== Proteome changes from CRISPRi knockdown of PP_0226, PP_0597 and PP_4678 in isoprenol-producing Pseudomonas putida KT2440 ==

In this screen, a multiplexed guide RNA array directed CRISPR interference against three genes, PP_0226, PP_0597 and PP_4678, in a Pseudomonas putida KT2440 strain engineered to produce isoprenol. CRISPRi represses transcription without deleting the gene and can also dampen downstream genes in the same operon. Whole-cell proteomes of this strain were compared with those of the control strain of the screen.

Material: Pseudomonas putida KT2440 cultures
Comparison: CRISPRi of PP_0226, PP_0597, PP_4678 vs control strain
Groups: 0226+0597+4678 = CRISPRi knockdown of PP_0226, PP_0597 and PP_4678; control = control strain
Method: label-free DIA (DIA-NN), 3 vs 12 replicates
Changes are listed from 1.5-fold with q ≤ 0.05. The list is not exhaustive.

Of 1542 proteins compared, 12 were higher and 19 lower in “0226+0597+4678” than in “control”.

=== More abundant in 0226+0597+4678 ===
argC2 (N-acetyl-gamma-glutamyl-phosphate reductase 2): 23×, 3/3 agree; PP_1795 (Uncharacterized protein): 7.2×, 3/3 agree; metY: 2.4×, 3/3 agree; PP_1246 (Uncharacterized protein): 2.4×, 3/3 agree; PP_1791 (Aldolase/synthase): 2.3×, 3/3 agree; gdhA (Glutamate dehydrogenase): 1.9×, 3/3 agree; PP_1786 (Glycosyl transferase): 1.7×, 3/3 agree; PP_2793 (Acyl-CoA dehydrogenase family protein): 1.7×, 3/3 agree; puuD (Uricase/urate oxidase): 1.7×, 3/3 agree; pedE (Quinoprotein alcohol dehydrogenase PedE): 1.6×, 3/3 agree; PP_3089 (Type VI secretion system effector, Hcp1 family): 1.6×, 3/3 agree; rmlA: 1.5×, 3/3 agree.

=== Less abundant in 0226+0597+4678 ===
proA (Gamma-glutamyl phosphate reductase): 7×, 3/3 agree; PP_4554 (Activator of Hsp90 ATPase homologue 1/2-like C-terminal domain-containing protein): 5.4×, 2/2 agree; PP_4306 (S-adenosylmethionine-dependent methyltransferase domain-containing protein): 3.8×, 2/2 agree; metN1 (Methionine import ATP-binding protein MetN 1): 3.4×, 2/2 agree; motA: 3.2×, 3/3 agree; ftsX (Cell division protein FtsX): 3×, 3/3 agree; eutC (Ethanolamine ammonia-lyase small subunit): 2.9×, 3/3 agree; PP_0925 (Acyl-CoA dehydrogenase): 2.9×, 3/3 agree; rsfS (Ribosomal silencing factor RsfS): 2.8×, 3/3 agree; PP_3316 (Chaperone-associated ATPase): 2.8×, 3/3 agree; PP_2094 (Nitrate-binding protein NasS): 2.6×, 3/3 agree; metQ (Methionine ABC transporter, periplasmic binding protein): 2.4×, 3/3 agree; katG (Catalase-peroxidase): 2.2×, 3/3 agree; PP_0370 (3-methylmercaptopropionyl-CoA dehydrogenase): 2.1×, 3/3 agree; PP_5353 (Tim44-like domain-containing protein): 2.1×, 3/3 agree; PP_5365 (Fatty acid methyltransferase): 1.8×, 3/3 agree; betA (Oxygen-dependent choline dehydrogenase): 1.7×, 3/3 agree; PP_2687 (DUF403 domain-containing protein): 1.6×, 3/3 agree; PP_0584 (Methyl-accepting chemotaxis transducer): 1.6×, 3/3 agree.

The largest shifts are in amino acid metabolism: the arginine biosynthesis enzyme ArgC2 rises strongly while the proline biosynthesis enzyme ProA falls, and the methionine uptake proteins MetN1 and MetQ also decrease. Some of these shifts may come from polar effects on neighbouring genes rather than from the targets alone.